Staphylococcus aureus SAOUHSC_00717 (DM13 domain-containing protein)

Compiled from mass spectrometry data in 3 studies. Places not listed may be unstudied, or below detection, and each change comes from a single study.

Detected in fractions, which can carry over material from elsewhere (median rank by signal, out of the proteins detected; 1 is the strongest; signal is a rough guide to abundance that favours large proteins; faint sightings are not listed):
• cultured cells, culture medium: #120 of 590 (1 study)

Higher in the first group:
• A549 cell infection environment vs TSB medium, in ciprofloxacin-resistant Staphylococcus aureus (strain NCTC 8325 background): 1.6x (n=3)
• A549 cell infection environment vs TSB medium, in ciprofloxacin-sensitive Staphylococcus aureus (strain NCTC 8325 background): 4.7x (n=3)
• ciprofloxacin-resistant vs ciprofloxacin-sensitive strain, both in TSB medium, in ciprofloxacin-resistant Staphylococcus aureus (strain NCTC 8325 background) vs ciprofloxacin-sensitive Staphylococcus aureus (strain NCTC 8325 background): 6.2x (n=3)
• monensin-resistant mutant 4 vs susceptible parent strain, in Staphylococcus aureus USA300 JE2 strains grown in Mueller-Hinton broth: 1.3x (n=2)

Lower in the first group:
• monensin-resistant mutant 3 vs susceptible parent strain, in Staphylococcus aureus USA300 JE2 strains grown in Mueller-Hinton broth: 2.1x (n=2)